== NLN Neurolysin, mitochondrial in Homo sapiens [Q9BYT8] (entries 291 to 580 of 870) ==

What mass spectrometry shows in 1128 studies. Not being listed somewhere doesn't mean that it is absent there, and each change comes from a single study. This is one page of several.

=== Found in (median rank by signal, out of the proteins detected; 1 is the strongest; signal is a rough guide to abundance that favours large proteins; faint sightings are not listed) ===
HFFF-TERT fibroblasts	rank 1800 of 6900 (2 studies, 1500 to 2200)
WM239A cells	rank 1900 of 7200 (1 study)
HL-60 cells	rank 1600 of 5500 (4 studies, 1100 to 2500)
KG-1 cells	rank 1700 of 6000 (1 study)
KM12C cells	rank 1800 of 6800 (1 study)
HFFF-TERT fibroblasts (Homo sapiens with human cytomegalovirus)	rank 1700 of 5800 (1 study)
293T cells	rank 1600 of 5400 (2 studies, 1400 to 1900)
LS1034 cells	rank 2000 of 7900 (1 study)
MO3.13 cells	rank 1200 of 3200 (1 study)
3D bone model	rank 1300 of 3300 (1 study)
HepG2 cells	rank 1700 of 5800 (21 studies, middle half 1600 to 2000)
NBL-S cells	rank 1400 of 3900 (1 study)
iPSC-derived podocytes	rank 1300 of 3400 (1 study)
PL-21 cells	rank 1700 of 5700 (1 study)
MD55A3 cells	rank 2000 of 7700 (1 study)
NCI-H838 cells	rank 1300 of 3100 (1 study)
NLF cells	rank 1300 of 3600 (1 study)
colorectal cancer organoids	rank 1800 of 6200 (3 studies, 980 to 1900)
differentiated neural progenitor cells	rank 1700 of 5900 (1 study)
blood outgrowth endothelial cells	rank 2100 of 8300 (1 study)
pericytes	rank 1800 of 6500 (1 study)
NCI-H660 cells	rank 2200 of 9500 (1 study)
U-87 MG cells	rank 2000 of 7400 (3 studies, 1900 to 2900)
OKF6/TERT1 cells	rank 1500 of 4100 (1 study)
mesenchymal stem cells	rank 1800 of 6300 (3 studies, 1800 to 2100)
JJN-3 cells	rank 2100 of 8400 (1 study)
SK-OV-3 cells	rank 1500 of 4400 (4 studies, 980 to 2000)
endothelial colony forming cells	rank 2100 of 8300 (1 study)
BJ fibroblasts	rank 1100 of 2500 (1 study)
HEK293 Flp-In cells	rank 2100 of 8400 (1 study)
HaCaT cells	rank 1800 of 5800 (5 studies, 1300 to 2500)
ARPE-19 cells	rank 1900 of 6600 (2 studies, 1400 to 2300)
pluripotent stem cell-derived neurons	rank 1500 of 4100 (1 study)
T-REx-293 cells	rank 2000 of 7100 (2 studies, 1800 to 2100)
thyroid	rank 1100 of 2200 (1 study)
microglia	rank 2000 of 7200 (1 study)
OV231 cells	rank 2000 of 7200 (1 study)
BJ-5ta cells	rank 1900 of 6400 (1 study)
HEK293T cells	rank 1700 of 5500 (40 studies, middle half 1300 to 2000)
organotypic epidermis	rank 1900 of 6700 (1 study)
OCI-AML3 cells	rank 1500 of 4300 (3 studies, 1100 to 1900)
metastatic pancreatic ductal adenocarcinoma tumor	rank 2000 of 7000 (1 study)
left ventricle	rank 1900 of 6200 (3 studies, 1500 to 2800)
skin fibroblasts	rank 1500 of 4300 (8 studies, middle half 1100 to 2000)
IMR-32 cells	rank 1300 of 3200 (1 study)
SGBS preadipocytes	rank 1200 of 2600 (1 study)
2102Ep cells	rank 1300 of 3200 (1 study)
NCI-H292 cells	rank 1800 of 6000 (1 study)
Huh-7 Lunet cells	rank 1200 of 2700 (1 study)
BT-20 cells	rank 1800 of 6000 (2 studies, 1700 to 2000)
MEG-01 cells	rank 2000 of 7300 (2 studies, 1300 to 2800)
HFF-1 cells	rank 1700 of 5400 (3 studies, 1700 to 2300)
MDA-MB-231-LM2 cells	rank 1800 of 5600 (1 study)
VM-Cub-1 cells	rank 1200 of 2400 (1 study)
OCI-AML5 cells	rank 1800 of 5900 (1 study)
SK-MEL-28 cells	rank 2000 of 7000 (2 studies, 1900 to 2100)
NCI-H23 cells	rank 1900 of 6100 (2 studies, 1700 to 2100)
DLD-1 cells	rank 1600 of 4200 (8 studies, middle half 1500 to 1700)
Kasumi-1 cells	rank 1600 of 4500 (3 studies, 1000 to 2300)
HMC3 cells	rank 2200 of 8100 (2 studies, 1800 to 2600)
astrocytes	rank 1500 of 4000 (3 studies, 1200 to 2300)
SaOS-2 cells	rank 1800 of 5400 (2 studies, 1200 to 2300)
pluripotent stem cells	rank 1800 of 5600 (1 study)
LN-229 cells	rank 1300 of 2900 (1 study)
bone marrow mesenchymal stromal cells	rank 1700 of 4800 (2 studies, 1500 to 1900)
ovarian tumor	rank 2100 of 7300 (3 studies, 2100 to 3100)
urothelial cells	rank 2100 of 7500 (1 study)
telencephalic organoids	rank 1900 of 5900 (1 study)
coronary artery endothelial cells	rank 1500 of 3900 (4 studies, 1000 to 2200)
fibroblasts	rank 1900 of 5700 (6 studies, 1200 to 2200)
HCC1937 cells	rank 1600 of 4100 (1 study)
liver endothelial cells	rank 2300 of 8400 (1 study)
lung tumor	rank 1900 of 5700 (4 studies, 1700 to 3500)
VCaP cells	rank 2000 of 6300 (2 studies, 1900 to 2000)
SUIT-2 cells	rank 1200 of 2300 (2 studies)
HSMM-C3 cells	rank 1600 of 4100 (1 study)
trophectoderm stem cells	rank 1400 of 3000 (1 study)
LM3 cells	rank 1800 of 5300 (1 study)
synovial fibroblasts	rank 1900 of 6000 (1 study)
iPSC-derived cardiomyocytes	rank 1700 of 4600 (8 studies, middle half 1200 to 2000)
urothelial cells (Homo sapiens with BK polyomavirus)	rank 2200 of 7500 (1 study)
AC16 cells (Homo sapiens with Severe acute respiratory syndrome coronavirus 2)	rank 1700 of 4400 (1 study)
KURAMOCHI cells	rank 1800 of 5100 (1 study)
retinal pigment epithelium	rank 2100 of 7100 (1 study)
SK-N-SH cells (Homo sapiens with Severe acute respiratory syndrome coronavirus 2)	rank 1700 of 4600 (1 study)
SK-HEP-1 cells	rank 1500 of 3600 (1 study)
neuroepithelial stem cells	rank 1400 of 3200 (1 study)
cardiac organoids	rank 1800 of 5200 (2 studies)
IMR-90 cells	rank 2200 of 7500 (1 study)
bronchial epithelial cells (Homo sapiens with Severe acute respiratory syndrome coronavirus 2)	rank 1900 of 5400 (1 study)
hepatocytes	rank 1500 of 3500 (7 studies, 1200 to 1900)
EBC-1 cells	rank 2100 of 7100 (1 study)
EOL-1 cells	rank 1900 of 5900 (1 study)
blood neutrophils	rank 1700 of 4500 (2 studies, 220 to 3200)
Caki-2 cells	rank 1500 of 3300 (1 study)
SK-MEL-147 cells	rank 2300 of 8000 (1 study)
K562 cells	rank 2000 of 6000 (22 studies, middle half 1600 to 2300)
HEK293 cells	rank 2000 of 6200 (42 studies, middle half 1600 to 2800)
fibroblasts (Homo sapiens with human cytomegalovirus)	rank 2100 of 6600 (1 study)
22Rv1 cells	rank 2000 of 6000 (5 studies, 440 to 2300)
BxPC-3 cells	rank 1500 of 3400 (2 studies)
umbilical vein endothelial cells	rank 1900 of 5600 (4 studies, 1600 to 3100)
bronchial epithelial cells (Homo sapiens with Severe acute respiratory syndrome-related coronavirus)	rank 1900 of 5400 (1 study)
intermediate monocytes	rank 1700 of 4100 (1 study)
RH36 cells	rank 1700 of 4300 (1 study)
pericytes (Homo sapiens with Human immunodeficiency virus 1 with Severe acute respiratory syndrome coronavirus 2)	rank 2100 of 6500 (1 study)
HEK293A cells	rank 1700 of 4400 (1 study)
fibroblasts (Homo sapiens with Murine respirovirus)	rank 2200 of 7300 (1 study)
skin organoid epidermis	rank 2200 of 7100 (1 study)
JSQ-3 cells	rank 1500 of 3300 (1 study)
AC16 cells	rank 2100 of 6500 (2 studies, 1900 to 2300)
cardiac endothelial cells	rank 2400 of 8400 (1 study)
colorectal adenoma	rank 1900 of 5200 (2 studies, 980 to 2800)
pericytes (Homo sapiens with Severe acute respiratory syndrome coronavirus 2)	rank 2100 of 6500 (1 study)
SUIT-2.028 cells	rank 1100 of 1700 (1 study)
D283 Med cells	rank 2600 of 9600 (1 study)
CD34+ hematopoietic stem/progenitor cells	rank 2200 of 7000 (1 study)
QBI-293 cells	rank 2200 of 7000 (1 study)
KG-1a cells	rank 2100 of 6000 (1 study)
MDA-MB-231 cells	rank 1900 of 4900 (29 studies, middle half 1600 to 2500)
lung endothelial cells	rank 2500 of 8500 (1 study)
C1R cells	rank 1300 of 2200 (1 study)
MFM223 and MDA-MB-231 cells	rank 2200 of 6900 (1 study)
cultured adipocytes	rank 2100 of 6000 (1 study)
soleus muscle	rank 1600 of 3600 (1 study)
SD-1 cells	rank 2000 of 5700 (1 study)
medulla oblongata	rank 1500 of 2900 (1 study)
mobilized peripheral blood CD34+ cells	rank 2500 of 8300 (1 study)
craniopharyngioma	rank 1600 of 3600 (1 study)
bronchial epithelial cells	rank 2000 of 5500 (1 study)
Flp-In T-REx 293 cells	rank 2500 of 8300 (1 study)
A431 cells	rank 2400 of 7900 (3 studies, 1900 to 2600)
substantia nigra	rank 2000 of 5200 (1 study)
MM.1S cells	rank 2200 of 6400 (6 studies, 1300 to 3400)
granulosa cells	rank 2000 of 5200 (2 studies, 1700 to 2200)
LN-18 cells	rank 1300 of 2300 (1 study)
LP-1 cells	rank 2500 of 8100 (1 study)
HepaRG cells	rank 1300 of 2200 (3 studies, 1000 to 1300)
JeKo-1 cells	rank 2000 of 5500 (1 study)
pancreas	rank 2200 of 6300 (2 studies, 1400 to 3000)
A375 cells	rank 2200 of 6200 (10 studies, middle half 1500 to 3000)
HFF-1 cells (Homo sapiens with Human betaherpesvirus 5)	rank 2000 of 5100 (1 study)
peripheral blood leukemia cells	rank 2100 of 5600 (3 studies, 2100 to 2400)
temporal cortex	rank 1900 of 4800 (2 studies, 1500 to 2300)
MOLT-4 cells	rank 2100 of 5600 (2 studies, 1600 to 2500)
HGEK-16 gingival keratinocytes (Homo sapiens with Aggregatibacter aphrophilus with Aggregatibacter actinomycetemcomitans)	rank 1600 of 3300 (1 study)
OE33 cells	rank 1900 of 4600 (2 studies, 1800 to 1900)
RS4;11 cells	rank 2100 of 5800 (1 study)
Tig120 fibroblasts	rank 1600 of 3500 (1 study)
MNT-1 cells	rank 2100 of 5800 (2 studies, 1500 to 2700)
HT-1080 cells	rank 2000 of 5000 (5 studies, 1800 to 2300)
MUTZ-3 cells	rank 1800 of 4200 (1 study)
KGN cells	rank 1800 of 4100 (3 studies, 1600 to 2000)
Jurkat cells	rank 2300 of 6500 (14 studies, middle half 1600 to 2300)
skin	rank 1900 of 4700 (5 studies, 1800 to 2500)
kidney endothelial cells	rank 2600 of 8500 (1 study)
HGEK-16 gingival keratinocytes (Homo sapiens with Aggregatibacter actinomycetemcomitans)	rank 1600 of 3300 (1 study)
SK-MEL-239 cells	rank 1900 of 4700 (1 study)
HK-2 cells	rank 1900 of 4600 (2 studies, 990 to 2800)
breast	rank 2300 of 6600 (2 studies, 2000 to 2600)
podocytes	rank 1500 of 2900 (1 study)
PANC-1 and stellate cell co-culture	rank 1300 of 2000 (1 study)
fibroblasts (Homo sapiens with Human betaherpesvirus 5)	rank 2400 of 6900 (1 study)
liver metastasis	rank 2400 of 7000 (1 study)
low-grade serous ovarian carcinoma cell lines	rank 2100 of 5500 (1 study)
skeletal muscle	rank 1500 of 2700 (9 studies, middle half 1200 to 1800)
chronic lymphocytic leukemia cells	rank 1800 of 3800 (3 studies, 410 to 2400)
Capan-2 cells	rank 2000 of 4900 (1 study)
RPE1 cells	rank 1800 of 3800 (4 studies, 470 to 3200)
U251 cells	rank 2100 of 5400 (3 studies, 1700 to 2200)
HepAD38 cells	rank 1900 of 4400 (1 study)
Ramos cells	rank 2100 of 5500 (4 studies, 1300 to 2900)
AGS cells	rank 2100 of 5300 (3 studies, 1600 to 2600)
H4 neuroglioma cells	rank 1700 of 3500 (1 study)
dermal fibroblasts	rank 2200 of 5700 (9 studies, middle half 1600 to 2500)
H1944 cells	rank 1500 of 2700 (1 study)
SeAx cells	rank 1700 of 3500 (1 study)
HPDE cells	rank 1500 of 2500 (1 study)
LGG275 astrocytoma cells	rank 2100 of 5300 (1 study)
hepatic stellate cells	rank 2300 of 6400 (1 study)
myotubes	rank 1800 of 3700 (2 studies, 1200 to 2400)
UM-UC-3 cells	rank 1900 of 4100 (2 studies, 1600 to 2100)
786-O cells	rank 1400 of 2200 (1 study)
breast tumor	rank 1900 of 4400 (6 studies, 830 to 2800)
myospheres	rank 1500 of 2500 (1 study)
entorhinal cortex	rank 2100 of 4800 (1 study)
teratoma	rank 1700 of 3400 (1 study)
brain	rank 2100 of 4900 (4 studies, 1900 to 2400)
nasal mucosa	rank 1900 of 4000 (1 study)
cortical neurons	rank 1400 of 2200 (1 study)
keratinocytes	rank 1900 of 4100 (6 studies, 1500 to 2200)
SiHa cells (Homo sapiens with Human papillomavirus type 16)	rank 1900 of 3900 (1 study)
A375R cells	rank 2200 of 5600 (1 study)
HPNE cells	rank 2100 of 4900 (1 study)
MM6 cells	rank 2300 of 5900 (1 study)
ECRF24 cells	rank 1700 of 3300 (1 study)
SQ20B cells	rank 1700 of 3200 (1 study)
low-grade serous ovarian cancer cells	rank 1800 of 3400 (1 study)
RT-112 cells	rank 1500 of 2600 (2 studies, 1400 to 1600)
diffuse intrinsic pontine glioma cells	rank 1500 of 2600 (1 study)
stem cell-derived islets	rank 2100 of 4700 (1 study)
peripheral blood AML blasts	rank 2300 of 5500 (1 study)
MelJuSo cells	rank 2500 of 6700 (1 study)
temporal artery	rank 2000 of 4200 (1 study)
T cells	rank 2200 of 4900 (2 studies, 1900 to 2400)
DAOY cells	rank 2400 of 5900 (2 studies, 1900 to 2900)
leukemic stem/progenitor cells	rank 2700 of 7800 (1 study)
pancreatic stellate cells	rank 2000 of 4200 (1 study)
colon organoids	rank 2300 of 5400 (2 studies, 1500 to 3100)
intestinal organoid monolayers (Homo sapiens with microbial community)	rank 2500 of 6300 (1 study)
bone marrow plasma cells	rank 2200 of 4900 (2 studies, 2000 to 2400)
RPTEC/TERT1 cells	rank 1800 of 3300 (2 studies, 1600 to 2000)
kidney cortex	rank 2400 of 6200 (1 study)
white matter	rank 2300 of 5200 (2 studies, 2100 to 2400)
peripheral blood leukocytes	rank 2000 of 4100 (1 study)
anterior lens capsule	rank 2300 of 5500 (1 study)
patient-derived glioblastoma cells	rank 2000 of 4100 (1 study)
SW48 cells	rank 1800 of 3400 (1 study)
left atrium	rank 2300 of 5300 (1 study)
heart left ventricle	rank 2300 of 5500 (3 studies, 2100 to 2900)
premotor cortex	rank 1900 of 3700 (1 study)
HGEK-16 gingival keratinocytes (Homo sapiens with Aggregatibacter aphrophilus)	rank 1800 of 3300 (1 study)
H1975 cells	rank 1700 of 3000 (1 study)
HPAF-II cells	rank 1900 of 3800 (2 studies, 1800 to 2100)
BT40 cells	rank 2100 of 4600 (1 study)
COR-L24 cells	rank 2900 of 8500 (1 study)
head and neck squamous cell carcinoma tumor	rank 3000 of 9200 (1 study)
right atrium	rank 2300 of 5200 (2 studies, 2200 to 2400)
perirhinal cortex	rank 2200 of 4900 (1 study)
monocytes	rank 1700 of 2800 (1 study)
WPMY-1 cells	rank 1800 of 3100 (1 study)
ACHN cells	rank 1900 of 3400 (1 study)
occipital cortex	rank 2000 of 3800 (1 study)
skeletal muscle myotubes	rank 1900 of 3400 (2 studies, 1400 to 2400)
Mono-Mac-6 cells	rank 2500 of 6000 (1 study)
frontal cortex	rank 2000 of 3900 (4 studies, 1700 to 2500)
triple-negative breast cancer cells	rank 1500 of 2300 (1 study)
Huh7 xenograft tumor (Homo sapiens with Mus musculus)	rank 2100 of 4400 (1 study)
CuFi-5 cells	rank 2000 of 3700 (1 study)
dorsolateral prefrontal cortex	rank 1700 of 2800 (1 study)
HGEK-16 gingival keratinocytes	rank 1800 of 3100 (1 study)
brainstem organoids	rank 1800 of 3000 (1 study)
middle temporal gyrus	rank 1800 of 3200 (1 study)
monocytes (Homo sapiens with Zika virus)	rank 1700 of 2800 (1 study)
NB4 cells	rank 2300 of 4900 (2 studies, 2100 to 2400)
H1688 cells	rank 1500 of 2200 (1 study)
differentiated neurons	rank 1800 of 3200 (1 study)
myoblasts	rank 1900 of 3400 (1 study)
glioblastoma tumor	rank 1800 of 3100 (1 study)
hippocampal graft (Homo sapiens with Mus musculus)	rank 2900 of 7600 (1 study)
CA1 region of hippocampus	rank 2400 of 5300 (1 study)
HEL92.1.7 cells	rank 2500 of 5800 (1 study)
SCC61 cells	rank 1900 of 3300 (1 study)
143B cells	rank 2200 of 4500 (1 study)
Expi293F cells	rank 1900 of 3400 (1 study)
myoblasts (Homo sapiens with Zika virus)	rank 1900 of 3300 (1 study)
femoral artery	rank 2000 of 3600 (1 study)
glioblastoma stem cells	rank 1900 of 3400 (1 study)
sensorimotor cortex	rank 1900 of 3200 (1 study)
HaCaT cells (Homo sapiens with Human alphaherpesvirus 1)	rank 2500 of 5800 (1 study)
OMM2.5 cells	rank 1900 of 3400 (1 study)
aortic smooth muscle cells	rank 2400 of 5300 (1 study)
HCT-15 cells	rank 2600 of 5900 (2 studies, 680 to 4500)
ovarian carcinoma	rank 2200 of 4400 (1 study)
NCH82 cells	rank 1700 of 2600 (1 study)
SK-N-SH cells	rank 1900 of 3300 (1 study)
hippocampus	rank 2300 of 4700 (2 studies, 2100 to 2600)
limbal epithelial stem cells	rank 2200 of 4100 (1 study)
T-ALL cells	rank 2400 of 4800 (2 studies, 1400 to 3400)
kidney	rank 2200 of 4200 (4 studies, 1900 to 2300)
SK-N-SH cells (Homo sapiens with West Nile virus)	rank 2000 of 3200 (1 study)
OVSAHO cells	rank 2400 of 5000 (1 study)
Burkitt lymphoma tumor	rank 2400 of 4900 (1 study)
cerebral cortex	rank 2600 of 5500 (4 studies, 1700 to 3200)
anus	rank 1800 of 2600 (1 study)
lung microvascular endothelial cells	rank 2300 of 4600 (1 study)
colorectal tumor	rank 2500 of 5100 (4 studies, 2000 to 2900)
blastocyst	rank 2700 of 5800 (1 study)
pancreatic ductal adenocarcinoma xenograft (Homo sapiens with Mus musculus)	rank 1900 of 2800 (1 study)
enteroids	rank 2800 of 6300 (1 study)
hematopoietic stem cells	rank 2100 of 3500 (1 study)
SK-N-SH cells (Homo sapiens with Japanese encephalitis virus)	rank 2000 of 3200 (1 study)
epithelial cells	rank 1900 of 2900 (1 study)
olfactory bulb	rank 2000 of 3000 (2 studies, 1800 to 2100)
oral squamous cell carcinoma	rank 2400 of 4600 (1 study)
melanoma	rank 3100 of 7300 (3 studies, 2800 to 3500)
skull	rank 2600 of 5100 (1 study)
KM12 cells	rank 2700 of 5500 (2 studies, 1200 to 4100)
meibomian gland carcinoma cells	rank 2200 of 3800 (1 study)
VL-17A cells	rank 2800 of 6100 (1 study)